Vwa5b1 – von Willebrand factor A domain containing 5B1 in Rattus norvegicus [D3ZP60]

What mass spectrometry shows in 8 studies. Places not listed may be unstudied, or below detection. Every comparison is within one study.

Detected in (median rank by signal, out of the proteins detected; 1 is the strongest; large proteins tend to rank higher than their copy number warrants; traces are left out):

neurointermediate lobe of pituitary — no. 2900 of 7400 (2 studies, 2500 to 3400)
medial amygdala — no. 2300 of 4500 (1 study)
nucleus accumbens — no. 2900 of 4600 (1 study)
hippocampus — no. 6100 of 8900 (2 studies, 5400 to 6800)

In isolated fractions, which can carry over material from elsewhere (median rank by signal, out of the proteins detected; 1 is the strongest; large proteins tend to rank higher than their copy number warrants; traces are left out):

brain, synaptic vesicles — no. 630 of 3200 (1 study)

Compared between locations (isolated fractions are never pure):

Rattus norvegicus brain | synaptic vesicle fraction vs synaptosome fraction | quantified only in Synaptic vesicles (n=3)